Sus scrofa NP_001139226.1, telethonin

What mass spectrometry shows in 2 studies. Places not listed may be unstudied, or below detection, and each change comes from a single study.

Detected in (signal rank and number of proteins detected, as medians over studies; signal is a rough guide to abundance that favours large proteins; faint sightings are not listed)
* triceps brachii muscle | no. 260 of 950 (1 study)
* skeletal muscle | no. 480 of 1800 (2 studies, 460 to 500)
* biceps femoris muscle | no. 380 of 910 (1 study)
* skeletal muscle (upper arm) | no. 510 of 1600 (1 study)
* skeletal muscle (thigh) | no. 560 of 1700 (1 study)
* heart | no. 750 of 1300 (2 studies, 550 to 960)